abcd3a ATP-binding cassette sub-family D member 3, Danio rerio

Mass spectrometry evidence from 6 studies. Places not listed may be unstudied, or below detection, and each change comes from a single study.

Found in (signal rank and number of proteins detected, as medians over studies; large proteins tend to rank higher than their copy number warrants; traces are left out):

• liver — rank 570 of 5200 (1 study)
• PAC2 cells — rank 1800 of 6400 (1 study)
• gastrointestinal tract — rank 990 of 1700 (1 study)
• larval trunk — rank 3100 of 5700 (1 study)
• larva — rank 3400 of 6000 (1 study)
• ventricle — rank 3200 of 5000 (1 study)
• atrium — rank 3600 of 5300 (1 study)